== Protein IBD2 (IBD2), Saccharomyces cerevisiae [P53892] ==

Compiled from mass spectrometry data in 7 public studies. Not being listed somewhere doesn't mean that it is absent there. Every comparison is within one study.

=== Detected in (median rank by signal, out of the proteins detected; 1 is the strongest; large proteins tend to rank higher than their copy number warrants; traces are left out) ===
  cultured cells; rank 2600 of 4100 (3 studies, 770 to 3100)

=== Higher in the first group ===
  Saccharomyces cerevisiae cells | 2 h recovery vs YPE growth, wild type | 2.1-fold (n=3)

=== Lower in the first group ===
  clarified lysate of Saccharomyces cerevisiae BY4742 cells from log-phase culture | desiccated and rehydrated soluble fraction vs total lysate | 1.5-fold (n=3)

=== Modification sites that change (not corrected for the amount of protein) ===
  S106 phosphorylation (P53892): Saccharomyces cerevisiae BY4741 cells | starvation vs exponential growth | 5-fold lower (n=2)
  T211 phosphorylation (P53892): Saccharomyces cerevisiae cells grown in synthetic dextrose complete medium | rapamycin for 1 h vs untreated, in npr1 deletion cells | 1.7-fold higher (n=3)